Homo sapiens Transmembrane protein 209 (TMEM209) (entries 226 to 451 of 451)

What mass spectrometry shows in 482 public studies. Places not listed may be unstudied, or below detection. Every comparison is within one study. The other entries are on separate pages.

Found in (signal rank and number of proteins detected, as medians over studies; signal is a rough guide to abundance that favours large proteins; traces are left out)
• naive T cells: no. 3500 of 5400 (1 study)
• Calu-3 cells (Homo sapiens with Severe acute respiratory syndrome coronavirus 2): no. 4100 of 7400 (4 studies, 2200 to 4900)
• HT-29 cells: no. 4200 of 7500 (5 studies, 2200 to 4800)
• LNCaP cells: no. 3900 of 6600 (3 studies, 2800 to 5400)
• HUVEC: no. 4500 of 8500 (3 studies, 3800 to 5100)
• U937 cells: no. 4000 of 6800 (2 studies, 3800 to 4200)
• pluripotent stem cells: no. 3700 of 5600 (1 study)
• SK-N-BE(2) cells (Homo sapiens with Human alphaherpesvirus 3): no. 3700 of 5600 (1 study)
• GSC456 glioblastoma stem cells: no. 4100 of 7000 (1 study)
• HMC3 cells: no. 4400 of 8100 (2 studies, 3600 to 5200)
• MFM223 and MDA-MB-231 cells: no. 4100 of 6900 (1 study)
• iPSC-derived cardiac cells: no. 4100 of 6800 (1 study)
• SK-MEL-2 cells: no. 4000 of 6600 (1 study)
• RS4;11 cells: no. 3800 of 5800 (1 study)
• astrocytes (Homo sapiens with Human immunodeficiency virus 1 with Severe acute respiratory syndrome coronavirus 2): no. 3700 of 5600 (1 study)
• HPAC cells: no. 3900 of 6100 (1 study)
• BLM cells: no. 4300 of 7700 (1 study)
• iPSC-derived endothelial cells: no. 4100 of 6700 (1 study)
• H4 cells: no. 3500 of 5100 (1 study)
• U1 cells (Homo sapiens with Human immunodeficiency virus 1): no. 4000 of 6400 (1 study)
• articular chondrocytes: no. 4200 of 7200 (1 study)
• KG-1 cells: no. 3900 of 6000 (1 study)
• PANC-1 cells: no. 4200 of 7200 (4 studies, 3700 to 4700)
• synovial membrane: no. 4200 of 7000 (1 study)
• THP-1 cells: no. 3900 of 6100 (7 studies, 1900 to 4400)
• Hs 578T cells: no. 3800 of 5800 (1 study)
• SK-N-BE(2) cells: no. 4100 of 6600 (2 studies, 3500 to 4700)
• astrocytes: no. 3800 of 5600 (1 study)
• SK-MEL-147 cells: no. 4500 of 8000 (1 study)
• PLB-985 cells: no. 3900 of 5900 (1 study)
• A375 cells: no. 4000 of 6100 (5 studies, 3500 to 4200)
• KM12C cells: no. 4200 of 6800 (1 study)
• Kasumi-1 cells: no. 3900 of 5900 (1 study)
• BT-474 cells: no. 4500 of 7700 (2 studies, 3600 to 5400)
• ovarian tumor: no. 4400 of 7300 (3 studies, 4000 to 4700)
• fibroblasts (Homo sapiens with human cytomegalovirus): no. 4100 of 6600 (1 study)
• HMy2.C1R cells: no. 4500 of 7700 (1 study)
• NB4 cells: no. 3900 of 6000 (1 study)
• SKOV3-IP1 cells: no. 4100 of 6300 (1 study)
• NCI-H2030 cells: no. 4000 of 6200 (1 study)
• astrocytes (Homo sapiens with Severe acute respiratory syndrome coronavirus 2): no. 3800 of 5600 (1 study)
• kidney tubular epithelial cells: no. 4900 of 9200 (1 study)
• U2OS cells: no. 4500 of 7800 (6 studies, 3400 to 4900)
• LX-2 cells: no. 4400 of 7300 (2 studies, 3900 to 4900)
• Calu-3 cells: no. 4400 of 7400 (2 studies, 3700 to 5200)
• PL-21 cells: no. 3900 of 5700 (1 study)
• synovial fibroblasts: no. 4000 of 6000 (1 study)
• SaOS-2 cells: no. 4300 of 7000 (1 study)
• LNCaP AI cells: no. 4300 of 6700 (1 study)
• DU145 cells: no. 4100 of 6200 (2 studies)
• LM2 cells: no. 4500 of 7400 (1 study)
• ML-2 cells: no. 4000 of 5800 (1 study)
• A431 cells: no. 4700 of 8000 (2 studies, 4400 to 5000)
• HaCaT cells: no. 4800 of 8400 (3 studies, 2800 to 4800)
• LPS141 cells: no. 4800 of 8200 (1 study)
• U-87 MG cells: no. 4700 of 7900 (2 studies, 4600 to 4800)
• Ishikawa cells: no. 4400 of 6800 (1 study)
• COR-L24 cells: no. 5000 of 8500 (1 study)
• HEK293 Flp-In cells: no. 5000 of 8400 (1 study)
• mobilized peripheral blood CD34+ cells: no. 4900 of 8300 (1 study)
• osteoblasts: no. 4600 of 7100 (1 study)
• renal proximal tubular epithelial cells: no. 4700 of 7500 (1 study)
• iPSC-derived midbrain progenitor cells: no. 4400 of 6700 (1 study)
• MEL202 R625G-DEG cells: no. 4900 of 7900 (1 study)
• A549-hACE2 cells (Homo sapiens with Severe acute respiratory syndrome coronavirus 2): no. 4500 of 6700 (1 study)
• EBC-1 cells: no. 4600 of 7100 (1 study)
• brain endothelial cells: no. 5100 of 8500 (1 study)
• A549-hACE2 cells: no. 4500 of 6700 (1 study)
• lung: no. 5500 of 9800 (2 studies, 4400 to 6600)
• transplanted colon organoids: no. 4600 of 6700 (1 study)
• iPSC-derived macrophages: no. 5400 of 9100 (1 study)
• PSN1 cells: no. 5300 of 8900 (1 study)
• renal proximal tubular epithelial cells (Homo sapiens with BK polyomavirus): no. 4900 of 7500 (1 study)
• OV81.2 cells: no. 4800 of 7200 (1 study)
• cultured cancer cells: no. 5200 of 8300 (1 study)
• cholangiocytes: no. 5000 of 7500 (1 study)
• blood outgrowth endothelial cells: no. 5200 of 8300 (1 study)
• colon goblet cells: no. 4700 of 6800 (1 study)
• aortic endothelial cells: no. 5300 of 8600 (1 study)
• kidney endothelial cells: no. 5300 of 8500 (1 study)
• skin organoid epidermis: no. 4900 of 7100 (1 study)
• NCI-H660 cells: no. 5600 of 9500 (1 study)
• lung endothelial cells: no. 5400 of 8500 (1 study)
• hTERT RPE-1 cells: no. 4900 of 7100 (1 study)
• leukemic stem/progenitor cells: no. 5200 of 7800 (1 study)
• liver endothelial cells: no. 5400 of 8400 (1 study)
• endothelial colony forming cells: no. 5400 of 8300 (1 study)
• cardiac endothelial cells: no. 5500 of 8400 (1 study)
• lentoid bodies: no. 5800 of 8700 (1 study)
• colorectal tumor: no. 6500 of 10000 (1 study)
• head and neck squamous cell carcinoma tumor: no. 6400 of 9200 (1 study)

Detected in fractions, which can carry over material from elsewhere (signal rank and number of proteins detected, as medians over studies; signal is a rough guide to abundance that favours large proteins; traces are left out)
• HEK293T cells, REEP5-positive ER membrane vesicles: no. 700 of 3700 (1 study)
• HCT116 cells, nucleus: no. 610 of 2700 (1 study)
• PNT2 cells, membranes: no. 720 of 3000 (1 study)
• HEK293 cells, chromatin: no. 990 of 4500 (1 study)
• Huh7 cells, nucleus: no. 990 of 4200 (1 study)
• KBM-7 cells, chromatin: no. 900 of 3200 (1 study)
• SHEP21N cells, membranes: no. 950 of 3200 (1 study)
• foreskin fibroblasts, nucleus: no. 1300 of 4500 (1 study)
• glioblastoma cells, mitochondria-associated membranes: no. 2100 of 7500 (1 study)

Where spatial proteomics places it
• chromatin: THP-1 cells, A549 cells
• nucleus, including nucleolus: NCI-H322 cells, U251 cells

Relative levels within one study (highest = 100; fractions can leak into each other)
• biliary tract cancer cell lines 100, upper aerodigestive tract cancer cell lines 80, endometrium cancer cell lines 70, central nervous system cancer cell lines 70, down to haematopoietic and lymphoid cancer cell lines 48
• HL-60 cells 100, MOLM-13 cells 54, RS4;11 cells 53, KG-1 cells 49, down to MM1 cells 27
• KYSE-270 cells 100, SU.86.86 cells 96, TT cells 75, COR-L24 cells 47
• SNU-387 cells 100, PH5CH hepatocytes 58, Hep3B cells 56, HuH-6 cells 54, down to PLC/PRF/5 cells 31
• K562 cells 100, NCI-H2030 cells 56, SK-MEL-2 cells 55, NCI-H1975 cells 54, down to LPS141 cells 38
• Panc 10.05 cells 100, AsPC-1 cells 44, HPAC cells 19, PANC-1 cells 19, down to SW1990 cells 7
• SNU-387 cells 100, PH5CH cells 59, Hep3B cells 57, PH5CM-LTb1 cells 56, down to PLC/PRF/5 cells 32
• fractions of neural stem cells: nucleus 100, whole 39, cytosol 8
• fractions of HEK293T cells: REEP5-positive ER membrane vesicles 100, microsomes 22, whole 6

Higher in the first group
• migrasomes purified from human 786-O renal carcinoma cells; ITM2B knockdown vs control: 1.8-fold (n=3)
• human A375 melanoma cells; auranofin vs untreated control: 2.1-fold (n=3)
• surgically resected breast tissue from patients with triple-negative breast cancer; triple-negative breast tumor vs matched adjacent non-tumor tissue: 1.6-fold (n=9)
• human cerebral organoids derived from stem cells; day 25 vs day 0 of differentiation: 1.5-fold (n=4)
• human HEK293T cells; cPDS vs untreated: 1.6-fold (n=5)
• human HEK293T cells; MLN4924 vs DMSO in complete medium: 2.7-fold (n=4)
• human HMC3 microglial cells; Torin2 (24 h) vs DMSO: 1.6-fold (n=3)
• human HT-29 colorectal adenocarcinoma cells; 50 µM mitragynine (24 h) vs DMSO vehicle: 1.5-fold (n=5)
• human Huh7 hepatoma cells; MERS-CoV infection (24 h) vs mock: 1.3-fold (n=3)
• day-12 induced neurons derived from human H9 embryonic stem cells; Torin vs untreated, in quintuple ER-phagy receptor knockout: 1.4-fold (n=3)
• human induced pluripotent stem cells 201B7 vs human dermal fibroblasts HDF1388 in culture; iPSC 201B7 vs parental dermal fibroblasts: 2.1-fold (n=3)
• human NGN3-inducible iPSC-derived neurons (NGN3m line) differentiated in culture; day 5 vs day 0 of doxycycline-induced NGN3 differentiation: 2.1-fold (n=3)
• human NGN3-inducible iPSC-derived neurons (NGN3m line) differentiated in culture; day 5 vs day 3 of doxycycline-induced NGN3 differentiation: 1.6-fold (n=3)
• human Ff-I01 iPSCs differentiated into hepatocyte-like cells in 2D culture; day 4 of differentiation vs day 0 iPSCs: 1.9-fold (n=2)
• human Ff-I01 iPSCs differentiated into hepatocyte-like cells in 2D culture; day 7 of differentiation vs day 0 iPSCs: 2.3-fold (n=3)
• human Ff-I01 iPSCs differentiated into hepatocyte-like cells in 2D culture; day 9 of differentiation vs day 0 iPSCs: 1.9-fold (n=3)
• human Ff-I01 iPSCs differentiated into hepatocyte-like cells in 2D culture; day 11 of differentiation vs day 0 iPSCs: 1.9-fold (n=3)
• human Jurkat T cells; activation for 6 h vs unstimulated: 1.6-fold (n=3)
• lysosomes isolated by Lyso-IP from human K562 CRISPRi cells (total lysosomal extract); ATP6V1E1 knockdown vs non-targeting control: 1.7-fold (n=3)
• human MDA-MB-231 triple-negative breast cancer cells; radioresistant vs parental (radiosensitive): 2.5-fold (n=3)
• human ReNcell neural stem cells differentiated into neurons; day 18 vs day 0 of neuronal induction, 3D culture: 1.6-fold (n=2)
• in vitro differentiated human SGBS adipocytes; 10 µM TCBPA vs DMSO (4 days): 1.8-fold (n=4)
• in vitro differentiated human SGBS adipocytes; rosiglitazone vs DMSO (8 days): 1.5-fold (n=3)
• in vitro differentiated human SGBS adipocytes; 10 µM TBBPA vs DMSO (8 days): 1.7-fold (n=4)
• in vitro differentiated human SGBS adipocytes; 10 µM TCBPA vs DMSO (8 days): 1.9-fold (n=4)
• PMA-differentiated human THP-1 macrophages stimulated with LPS and IFNγ for 3 h; 2-bromopalmitate vs DMSO vehicle: 1.6-fold (n=3)
• human U937 promonocytic cells; DON vs untreated: 1.4-fold (n=3)
• human U937 promonocytic cells; DON plus prostratin vs untreated: 1.5-fold (n=3)

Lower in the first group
• BRAF-inhibitor-resistant human A375R melanoma cells selected with PLX4032 vs human A375 melanoma cells; BRAF-inhibitor-resistant A375R vs parental A375, both DMSO-treated: 1.6-fold (n=4)
• human cerebral organoids derived from stem cells; day 43 vs day 0 of differentiation: 1.4-fold (n=4)
• human cerebral organoids derived from stem cells; day 70 vs day 0 of differentiation: 1.7-fold (n=4)
• human cerebral organoids derived from stem cells; day 120 vs day 0 of differentiation: 2-fold (n=4)
• human GSC456 glioblastoma stem cells; YRDC knockdown vs control knockdown, both in high threonine medium: 1.4-fold (n=4)
• human HEK293T cells; NDUFB10 knockout vs wild type: 1.7-fold (n=3)
• human HFFF-TERT telomerase-immortalised foreskin fibroblasts; MVA infection (18 h) vs mock-infected: 1.7-fold (n=2)
• human hiPSC-derived Ngn2-induced neurons vs human hiPSCs; Ngn2-induced neurons (18 days) vs hiPSCs: 2-fold (n=2)
• H9 human embryonic stem cells differentiating into induced neurons by NGN2 induction; day 1 vs day 0 of neuronal differentiation: 1.7-fold (n=2)
• H9 human embryonic stem cells differentiating into induced neurons by NGN2 induction; day 2 vs day 0 of neuronal differentiation: 1.9-fold (n=2)
• H9 human embryonic stem cells differentiating into induced neurons by NGN2 induction; day 4 vs day 0 of neuronal differentiation: 2.4-fold (n=2)
• H9 human embryonic stem cells differentiating into induced neurons by NGN2 induction; day 6 vs day 0 of neuronal differentiation: 2.5-fold (n=2); this study has 3 more such comparisons
• human iPSC-derived cardiomyocytes; day 60 vs day 5 of maturation, wild type: 2.5-fold (n=3)
• human iPSC-derived endothelial cells vs human induced pluripotent stem cells; iPSC-derived endothelial cells (day 21) vs undifferentiated iPSCs: 2.4-fold (n=3)
• human KOLF2.1J iPSCs differentiated into neurons in culture; day 10 of neuronal differentiation vs undifferentiated iPSCs: 1.7-fold (n=5)
• human KOLF2.1J iPSCs differentiated into neurons in culture; day 14 of neuronal differentiation vs undifferentiated iPSCs: 1.9-fold (n=5)
• human KOLF2.1J iPSCs differentiated into neurons in culture; day 21 of neuronal differentiation vs undifferentiated iPSCs: 1.9-fold (n=5)
• human KOLF2.1J iPSCs differentiated into neurons in culture; day 28 of neuronal differentiation vs undifferentiated iPSCs: 2.2-fold (n=5)
• human JMSU1 bladder cancer cells; erdafitinib-resistant vs parental: 1.9-fold (n=3)
• membrane proteins from human lung adenocarcinoma cell lines; CL1-5 cell line vs CL1-0 cell line: quantified only in CL1-0 (n=3)
• human MDA-MB-231 breast cancer cells; palbociclib (7 days) vs DMSO, in serum-containing medium: 1.5-fold (n=2)
• human MM.1S multiple myeloma cells; pomalidomide (24 h) vs DMSO: 1.7-fold (n=2)
• human PANC-1 pancreatic cancer cells; PRLX-93936 (500 nM, 6 h) vs DMSO: 1.6-fold (n=2)
• human SH-SY5Y neuroblastoma cells; retinoic acid then retinoic acid plus TPA in 10% FBS for 6 days vs undifferentiated: 1.6-fold (n=3)
• human SH-SY5Y neuroblastoma cells; retinoic acid in 3% FBS for 6 days vs undifferentiated: 1.6-fold (n=3)
• tissue-engineered human veins; reconditioning with whole blood vs decellularized: 2.4-fold (n=15)

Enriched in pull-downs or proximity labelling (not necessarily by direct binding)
• RIME pull-downs from human 42D enzalutamide-resistant prostate cancer cells; ARNTL pull-down vs IgG, enzalutamide-resistant 42D cells: 8.9-fold (n=4)
• immunoprecipitates from human chronic lymphocytic leukemia cells vs immunoprecipitates from human B-cell lysates; TCL1A antibody pull-down vs IgG isotype control: quantified only in CLL TCL1A IP (n=3)
• streptavidin pull-downs of biotinylated proteins from human cells expressing TurboID constructs; TurboID-KCNK3 pull-down vs YFP or empty-vector control: 2.7-fold (n=4)
• anti-HA pull-downs from human cultured cells arrested in mitosis with nocodazole and treated with BI-2536; PLK1-3HA pull-down vs control pull-down: 8-fold (n=6)
• anti-GFP pull-downs from human HCT116 cells; TSR1-GFP pull-down vs untagged control: 3.1-fold (n=3)
• GFP-Trap pull-downs from human HEK-293 T-REx Flp-In cells; GFP-METTL9 pull-down vs GFP alone: 4.7-fold (n=3)
• streptavidin pull-downs of biotinylated proteins from human HEK293 cells expressing split-TurboID constructs; RAB5C-SAMM50 split-TurboID vs SAMM50 C-terminal half alone, steady state: quantified only in RAB5C-SAMM50 split (n=3)
• pull-downs from the nuclear fraction of DSP-crosslinked human HEK293-F cells; anti-CCT3 IP vs mock IgG IP, nuclear fraction: quantified only in nucleus CCT3 (n=4)
• anti-FLAG pull-downs from human HEK293T cells; FLAG-Nup50 (aa 1-120) pull-down vs empty vector: quantified only in FLAG-Nup50 1-120 (n=3)
• anti-FLAG pull-downs from human HEK293T cells; FLAG-USP19 pull-down vs FLAG-MXRA8 pull-down: 2.3-fold (n=4)
• streptavidin pull-downs from ER membrane fractions of human HEK293T cells treated with oleic acid; TurboID-TMEM120A vs TurboID-NES: 9.4-fold (n=3)
• streptavidin pull-downs of biotinylated proteins from human HMC-1.2 mast cell leukemia cells expressing IRE1α-TurboID vs streptavidin pull-downs of biotinylated proteins from human HMC-1.2 mast cell leukemia cells expressing V5-TurboID; IRE1α-TurboID vs V5-TurboID control, both with DMSO: quantified only in IRE1a DMSO (n=3)
• streptavidin pull-downs of biotinylated proteins from human HMC-1.2 mast cell leukemia cells expressing IRE1α-TurboID vs streptavidin pull-downs of biotinylated proteins from human HMC-1.2 mast cell leukemia cells expressing V5-TurboID; IRE1α-TurboID vs V5-TurboID control, both with tunicamycin: 17-fold (n=3)
• streptavidin pull-downs of biotinylated proteins from human HMC-1.2 mast cell leukemia cells expressing IRE1β-TurboID vs streptavidin pull-downs of biotinylated proteins from human HMC-1.2 mast cell leukemia cells expressing V5-TurboID; IRE1β-TurboID vs V5-TurboID control, both with DMSO: quantified only in IRE1b DMSO (n=3)
• streptavidin pull-downs of biotinylated proteins from human HMC-1.2 mast cell leukemia cells expressing IRE1β-TurboID vs streptavidin pull-downs of biotinylated proteins from human HMC-1.2 mast cell leukemia cells expressing V5-TurboID; IRE1β-TurboID vs V5-TurboID control, both with tunicamycin: 13-fold (n=3)
• GFP-Trap pull-downs from lentivirally transduced human HUVECs; mEGFP-SEC22B pull-down vs mEGFP alone pull-down: 8-fold (n=3)
• RIME pull-downs from human LNCaP prostate cancer cells; ARNTL pull-down vs IgG, cells in FBS: 5.2-fold (n=4)
• RIME pull-downs from human LNCaP prostate cancer cells; ARNTL pull-down vs IgG, cells treated with enzalutamide for 48 h: 4.9-fold (n=4)
• anti-IgG, anti-CXXC1 and anti-SETD1 immunoprecipitations from human multiple myeloma cells; CXXC1 pull-down vs IgG control: quantified only in CXXC1 IP (n=4)
• streptavidin pull-downs from human RCC4 clear cell renal carcinoma cells expressing TurboID fusions; HILPDA-TurboID pull-down vs NES-TurboID pull-down: 2.9-fold (n=2)
• anti-HA pull-downs from human SH-SY5Y cells stably expressing HA-FLAG-tagged proteins; HA-FLAG-CCNF pull-down vs HA-FLAG-TBC1D7 pull-down: quantified only in CCNF bait (n=3)
• streptavidin-enriched proteins from human SJSA-1 cells photo-crosslinked with clickable probes; probe 2 vs Navtemadlin alone without probe: quantified only in Probe 2 (n=4)
• BioID proximity-labelled proteins from human T-REx HEK293 cells; Env BioID vs negative control: 4.3-fold (n=4)
• BioID proximity-labelled proteins from human T-REx HEK293 cells; NS2A BioID vs negative control: 8.1-fold (n=3)
• BioID proximity-labelled proteins from human T-REx HEK293 cells; NS2B BioID vs negative control: 3.9-fold (n=4)
• BioID proximity-labelled proteins from human T-REx HEK293 cells; NS4A BioID vs negative control: 13-fold (n=4)
• BioID proximity-labelled proteins from human T-REx HEK293 cells; NS4B BioID vs negative control: 8.5-fold (n=4)

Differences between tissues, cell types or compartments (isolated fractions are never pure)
• Homo sapiens CD4+ T cells; nucleus vs cytosol, resting cells: 3.7-fold higher (n=3)
• cortical brain tissue of healthy adult humans; isolated cerebral vessels vs bulk cortical tissue: 9.1-fold higher (n=4)
• Homo sapiens cultured cells; nucleus vs cytoplasm in mock-infected cells: 44-fold higher (n=4)
• Homo sapiens; fibroblasts vs iPSCs: 1.6-fold lower (n=3)
• Homo sapiens; foreskin fibroblasts vs H9 embryonic stem cells: 1.4-fold lower (n=3)
• Homo sapiens; foreskin fibroblasts vs HS980 embryonic stem cells: 1.3-fold lower (n=3)
• Homo sapiens foreskin fibroblasts; nuclear vs cytoplasmic fraction, mock-infected: quantified only in Nucleus mock (n=3)
• Homo sapiens HEK293F cells; nuclear fraction vs cytoplasmic fraction: quantified only in nucleus input (n=4)
• human HEK293T cells expressing cleavable epitope-tagged REEP5; microsomes vs cell lysate: 3.6-fold higher (n=3)
• Homo sapiens; HUVECs vs iPSCs: 2.8-fold lower (n=3)
• human neural stem cells; nucleus vs whole cell input: 2.4-fold higher (n=4)
• human neural stem cells; nucleus vs cytosol: 13-fold higher (n=4)
• Homo sapiens; PC3 vs 22RV1 cells, both vehicle controls in full medium: 5.4-fold higher (n=2)

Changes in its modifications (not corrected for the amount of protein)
• S131 phosphorylation (Q96SK2): human HaCaT cells; 10% serum (10 min) vs untreated: 1.8-fold higher (n=4)
• S133 phosphorylation (Q96SK2): human ML-1 cells; 10% serum (10 min) vs untreated: 130-fold lower (n=4)
• S201 phosphorylation (Q96SK2): human BL-2 Burkitt lymphoma cells; 30 min anti-IgM stimulation vs unstimulated, both with DMSO solvent: 1.4-fold higher (n=2)
• S201 phosphorylation (Q96SK2): human ML-1 cells; 10% serum (10 min) vs untreated: 30-fold higher (n=4)
• S222 phosphorylation (Q96SK2): human BL-2 Burkitt lymphoma cells; 30 min anti-IgM stimulation vs unstimulated, both with DMSO solvent: 1.4-fold lower (n=2)
• S222 phosphorylation (Q96SK2): human MIA PaCa-2 cells; 10% serum (10 min) vs untreated: 18-fold lower (n=4)
• S222 phosphorylation (Q96SK2): human SW-480 colorectal adenocarcinoma cells; LB-100 (4 µM, 12 h) vs untreated: 1.7-fold higher (n=4)
• S228 phosphorylation (Q96SK2): human A549 cells; HBSS starvation (1 h) vs fed DMEM: 2.6-fold lower (n=6)
• S228 phosphorylation (Q96SK2): human BL-2 Burkitt lymphoma cells; 30 min anti-IgM stimulation vs unstimulated, both with DMSO solvent: 1.4-fold lower (n=2)
• S228 phosphorylation (Q96SK2): human pancreatic ductal adenocarcinoma cells; copanlisib (24 h) vs vehicle control (24 h): 2.2-fold lower (n=3)
• S228 phosphorylation (Q96SK2): human pancreatic ductal adenocarcinoma cells; copanlisib plus subasumstat (24 h) vs vehicle control (24 h): 2.1-fold lower (n=3)
• S228 phosphorylation (Q96SK2): human SW-480 colorectal adenocarcinoma cells; LB-100 (4 µM, 12 h) vs untreated: 1.9-fold higher (n=4)
• S248 phosphorylation (Q96SK2): human BL-2 Burkitt lymphoma cells; 30 min anti-IgM stimulation vs unstimulated, both with DMSO solvent: 2.6-fold lower (n=2)
• S248 phosphorylation (Q96SK2): human PANC-1 pancreatic carcinoma cells; vvDD-IL2 vaccinia virus infection vs mock: 1.7-fold lower (n=4)
• S248 phosphorylation (Q96SK2): human pluripotent stem cells differentiating into cerebral organoids; 4 days vs 0 min of differentiation: 1.6-fold lower (n=4)
• S248 phosphorylation (Q96SK2): human pluripotent stem cells differentiating into cerebral organoids; 8 days vs 0 min of differentiation: 1.7-fold lower (n=4)
• S248 phosphorylation (Q96SK2): human SW-480 colorectal adenocarcinoma cells; LB-100 (4 µM, 12 h) vs untreated: 2.1-fold higher (n=4)
• S260 phosphorylation (Q96SK2): human PANC-1 pancreatic carcinoma cells; vvDD-IL2 vaccinia virus infection vs mock: 1.4-fold higher (n=4)
• S98 phosphorylation (Q96SK2): human NCI-H358 lung cancer cells; MRTX1257 (24 h) vs DMSO: 1.3-fold higher (n=4)
• Y203 phosphorylation (Q96SK2): human cardiac myocytes (HCM) in culture; 10% serum (10 min) vs untreated: 3.4-fold higher (n=4)
• Y203 phosphorylation (Q96SK2): human DLD-1 cells; 10% serum (10 min) vs untreated: 3-fold higher (n=4)